Oryctolagus cuniculus Sodium/potassium-transporting ATPase subunit beta-1 (ATP1B1)

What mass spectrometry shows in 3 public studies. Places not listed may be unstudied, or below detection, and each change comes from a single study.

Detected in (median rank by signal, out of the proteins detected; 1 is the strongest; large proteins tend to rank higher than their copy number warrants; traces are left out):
heart left ventricle — no. 300 of 4300 (1 study)
adipose-derived mesenchymal stem cells — no. 960 of 1800 (1 study)

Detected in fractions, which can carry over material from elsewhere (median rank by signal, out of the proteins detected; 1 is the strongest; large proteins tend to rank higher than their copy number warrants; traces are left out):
brain, extracellular vesicles — no. 480 of 1600 (1 study)